Cmpk2 UMP-CMP kinase 2, mitochondrial, Mus musculus (entries 1 to 164 of 329)

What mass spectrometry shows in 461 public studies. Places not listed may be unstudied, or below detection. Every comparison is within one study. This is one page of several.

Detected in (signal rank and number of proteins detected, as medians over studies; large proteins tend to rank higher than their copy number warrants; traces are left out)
  liver sinusoidal endothelial cells: rank 260 of 6500 (1 study)
  liver endothelial cells: rank 260 of 4100 (1 study)
  pericytes: rank 330 of 5000 (1 study)
  glomeruli: rank 510 of 9700 (1 study)
  bone marrow neutrophils: rank 370 of 3700 (4 studies, 190 to 1500)
  astrocytes: rank 810 of 6800 (2 studies, 630 to 980)
  kidney glomerulus: rank 920 of 8800 (1 study)
  forearm bone: rank 870 of 6400 (1 study)
  brain endothelial cells: rank 610 of 3100 (7 studies, 120 to 870)
  bone marrow-derived macrophages: rank 800 of 5100 (11 studies, middle half 310 to 1300)
  preosteoclasts: rank 850 of 5600 (1 study)
  pelvis: rank 900 of 6100 (1 study)
  femur: rank 910 of 6200 (1 study)
  morula: rank 770 of 4300 (2 studies, 480 to 1100)
  lung neutrophils: rank 760 of 4000 (2 studies, 290 to 1200)
  midbrain: rank 880 of 5100 (1 study)
  immortalized bone marrow-derived macrophages: rank 820 of 3900 (4 studies, 620 to 1700)
  splenic red pulp macrophages: rank 1100 of 6400 (1 study)
  spleen B cells: rank 1000 of 5900 (2 studies, 980 to 1100)
  heart endothelial cells: rank 390 of 820 (1 study)
  hypothalamus: rank 1100 of 6000 (7 studies, 790 to 1600)
  glomerular endothelial cells: rank 870 of 4000 (1 study)
  late 2-cell embryo: rank 1000 of 5200 (2 studies)
  calvaria: rank 940 of 4600 (1 study)
  adipose tissue: rank 1100 of 6500 (1 study)
  blood myeloid cells: rank 1100 of 6000 (1 study)
  nucleus accumbens: rank 1100 of 5400 (1 study)
  MII oocytes: rank 1100 of 5200 (2 studies, 1000 to 1100)
  B cells: rank 1100 of 6000 (3 studies, 1000 to 2900)
  bone marrow inflammatory monocytes: rank 1200 of 6700 (1 study)
  late 1-cell embryo: rank 1100 of 5200 (2 studies, 970 to 1200)
  marginal zone B cells: rank 1100 of 4900 (1 study)
  splenic marginal zone B cells: rank 1100 of 4900 (1 study)
  pancreatic islets: rank 1200 of 5900 (5 studies, 1000 to 1700)
  forebrain: rank 1400 of 7600 (1 study)
  glomerulus: rank 1000 of 4200 (5 studies, 680 to 2200)
  large intestine: rank 1400 of 7300 (1 study)
  spleen: rank 1300 of 6300 (12 studies, middle half 1000 to 1500)
  subcutaneous adipose tissue: rank 1300 of 6200 (2 studies, 710 to 1900)
  peritoneal macrophages: rank 1400 of 6800 (1 study)
  reticulocytes: rank 750 of 2000 (1 study)
  activated CD4+ T cells: rank 1100 of 4600 (2 studies, 1100 to 1200)
  lung endothelial cells: rank 510 of 900 (1 study)
  spleen T cells: rank 990 of 3300 (1 study)
  bone marrow: rank 1100 of 4400 (4 studies, 840 to 1900)
  lung: rank 1300 of 5700 (18 studies, middle half 1000 to 2000)
  gonadal adipose tissue: rank 1400 of 6400 (1 study)
  cultured microglia: rank 1500 of 7000 (1 study)
  skeletal muscle endothelial cells: rank 510 of 810 (1 study)
  olfactory bulb: rank 1100 of 3600 (3 studies, 700 to 1400)
  sciatic nerve: rank 1500 of 6400 (5 studies, 1100 to 2300)
  spinal cord macrophages: rank 1700 of 8400 (1 study)
  subcutaneous white adipose tissue: rank 1500 of 6100 (3 studies, 1100 to 1600)
  dentate gyrus: rank 1200 of 3800 (2 studies, 1100 to 1300)
  bone marrow monocytes: rank 1200 of 4100 (1 study)
  spinal cord: rank 1100 of 3400 (4 studies, 1100 to 1700)
  brown adipose tissue: rank 1300 of 4500 (10 studies, middle half 1300 to 1500)
  thalamus: rank 1900 of 8800 (1 study)
  kidney: rank 1500 of 5200 (23 studies, middle half 1100 to 1600)
  intestinal crypts: rank 1300 of 4100 (1 study)
  dorsal root ganglion: rank 1800 of 7900 (3 studies, 1000 to 2700)
  pancreas: rank 1800 of 7400 (2 studies, 500 to 3100)
  left atrium: rank 1500 of 5300 (2 studies, 1200 to 1800)
  right atrium: rank 1500 of 5500 (2 studies, 1200 to 1900)
  frontal cortex: rank 1500 of 5400 (2 studies, 1500 to 1600)
  prefrontal cortex: rank 1600 of 5600 (4 studies, 830 to 2900)
  peritoneal exudate cells: rank 1500 of 4700 (1 study)
  visceral adipose tissue: rank 1700 of 6300 (2 studies, 1200 to 2300)
  lung tumor: rank 1700 of 5500 (1 study)
  right ventricle: rank 1600 of 4900 (3 studies, 1300 to 1900)
  preCFU-E bone marrow progenitors: rank 1500 of 4400 (1 study)
  naive CD4+ T cells: rank 1400 of 3800 (3 studies, 610 to 2000)
  activated B cells: rank 2000 of 7800 (2 studies, 1300 to 2700)
  peripheral nerve: rank 1200 of 2900 (1 study)
  cortical cultures: rank 1500 of 4200 (1 study)
  left ventricle: rank 1600 of 4800 (5 studies, 920 to 1900)
  small intestine: rank 1800 of 6000 (2 studies, 340 to 3200)
  epididymal white adipose tissue: rank 1800 of 6200 (3 studies, 670 to 2100)
  suprachiasmatic nucleus: rank 910 of 1500 (1 study)
  heart left ventricle: rank 1700 of 5000 (3 studies, 1100 to 3400)
  ventral tegmental area: rank 1300 of 3200 (1 study)
  circle of Willis: rank 1500 of 4000 (1 study)
  cerebrospinal fluid: rank 1000 of 1800 (1 study)
  MIN6 cells: rank 2200 of 8300 (1 study)
  cortical cultures (Mus musculus with Human alphaherpesvirus 1): rank 1500 of 4100 (1 study)
  cerebral microvessels: rank 1200 of 2300 (1 study)
  ML-1 cells: rank 2000 of 7000 (1 study)
  heart: rank 1700 of 4500 (22 studies, middle half 1200 to 2200)
  cortical thymic epithelial cells: rank 1300 of 2900 (1 study)
  striatum: rank 1900 of 5700 (7 studies, 1100 to 3500)
  cerebellum: rank 1900 of 5700 (8 studies, middle half 1700 to 2000)
  mesangial cells: rank 1500 of 3500 (1 study)
  brain: rank 1800 of 5400 (37 studies, middle half 1500 to 2000)
  thoracic aorta: rank 2200 of 7900 (1 study)
  skin fibroblasts: rank 1900 of 5400 (1 study)
  cortex: rank 1600 of 4200 (3 studies, 670 to 1900)
  immortalized macrophages: rank 1500 of 3400 (2 studies, 940 to 2100)
  cerebral cortex: rank 2000 of 6300 (11 studies, middle half 1700 to 2400)
  hippocampus: rank 1700 of 4700 (34 studies, middle half 1400 to 2100)
  gonadal white adipocytes: rank 2200 of 7600 (1 study)
  preMegE bone marrow progenitors: rank 1700 of 4200 (1 study)
  dorsal root ganglion macrophages: rank 1100 of 1900 (1 study)
  corpus callosum: rank 1900 of 5100 (2 studies, 1600 to 2300)
  ileum: rank 2100 of 6100 (1 study)
  splenic CD4+ T cells: rank 1200 of 1700 (1 study)
  muscle: rank 1700 of 3500 (1 study)
  bone marrow-derived dendritic cells (Mus musculus with Murine coronavirus): rank 1400 of 2600 (1 study)
  diaphragm: rank 2200 of 6100 (1 study)
  mini-oocytes: rank 2200 of 6000 (1 study)
  natural killer cells: rank 1900 of 4600 (2 studies, 1700 to 2200)
  peritoneal mast cells: rank 2000 of 4700 (1 study)
  kidney (Mus musculus with Mouse kidney parvovirus): rank 1300 of 2100 (1 study)
  colon: rank 2200 of 5700 (6 studies, 1100 to 3200)
  quadriceps muscle: rank 2000 of 4700 (2 studies, 1300 to 2700)
  CD4+ T cells: rank 2500 of 7100 (7 studies, 1300 to 4900)
  submandibular gland: rank 1800 of 3900 (1 study)
  saliva: rank 1600 of 2700 (1 study)
  hepatocytes: rank 2500 of 7100 (2 studies, 1800 to 3200)
  AML cells: rank 2300 of 5600 (1 study)
  synovial fluid: rank 1300 of 2000 (1 study)
  T cells: rank 2200 of 5100 (2 studies, 2100 to 2300)
  neural retina: rank 2400 of 6200 (2 studies, 1600 to 3200)
  full-grown oocytes: rank 1900 of 3800 (2 studies, 1700 to 2200)
  aorta: rank 2100 of 4400 (3 studies, 1700 to 2400)
  proximal colon: rank 2400 of 5900 (1 study)
  cardiomyocytes: rank 2000 of 3900 (2 studies, 1000 to 3000)
  liver: rank 2300 of 5300 (65 studies, middle half 1800 to 2700)
  fetal liver HSPCs: rank 2000 of 3800 (1 study)
  primary hepatocytes: rank 2300 of 4900 (2 studies, 2000 to 2500)
  sublingual gland: rank 2000 of 3900 (1 study)
  naive CD8+ T cells: rank 2200 of 4700 (2 studies, 2100 to 2400)
  bone marrow-derived dendritic cells: rank 1700 of 2600 (1 study)
  soleus muscle: rank 2300 of 4900 (4 studies, 1700 to 2600)
  leukemia stem cells: rank 2600 of 6100 (2 studies, 2000 to 3200)
  microglia: rank 2700 of 6100 (8 studies, middle half 1800 to 3200)
  RAW264.7 cells: rank 2400 of 4900 (3 studies, 1200 to 3100)
  cancer-associated fibroblasts: rank 2500 of 5500 (1 study)
  inhibitory forebrain neurons: rank 2100 of 3800 (1 study)
  ovary: rank 2900 of 6900 (2 studies, 2700 to 3000)
  hippocampal neurons: rank 3000 of 7300 (2 studies, 2200 to 3700)
  T-cell blasts: rank 2200 of 4100 (1 study)
  lineage-negative bone marrow cells: rank 2200 of 4000 (1 study)
  stomach: rank 3100 of 7700 (3 studies, 2200 to 4600)
  intestinal epithelial cells: rank 3100 of 7300 (1 study)
  forebrain excitatory neurons: rank 2500 of 4700 (1 study)
  distal colon: rank 2800 of 6000 (1 study)
  blood progenitor cells: rank 3400 of 8300 (1 study)
  primary neurons: rank 3600 of 9200 (1 study)
  CD8+ T cells: rank 3100 of 6700 (9 studies, middle half 1600 to 3500)
  macrophages: rank 2800 of 5500 (2 studies, 2600 to 3000)
  colon (Mus musculus with Citrobacter rodentium): rank 2700 of 4700 (1 study)
  cortico-hippocampal neurons: rank 2400 of 4000 (1 study)
  bone marrow pro/pre-B cells: rank 2500 of 4200 (1 study)
  skeletal muscle: rank 2600 of 4600 (5 studies, 1600 to 4400)
  thymus: rank 3500 of 7900 (2 studies, 3200 to 3800)
  retina: rank 2600 of 4500 (8 studies, middle half 1900 to 2800)
  cecum: rank 2600 of 4200 (1 study)
  Paneth cells (Mus musculus with Salmonella enterica): rank 2700 of 4600 (1 study)
  Paneth cells: rank 2700 of 4600 (1 study)
  Hoxb8-derived neutrophils: rank 2500 of 3900 (1 study)
  kidney tubules: rank 3200 of 6100 (2 studies, 3100 to 3300)
  neuroblastoma tumor: rank 3800 of 8200 (2 studies, 2900 to 4800)
  colon epithelial cells: rank 3600 of 7300 (2 studies, 3400 to 3800)
  intestine: rank 3800 of 7800 (2 studies, 3300 to 4200)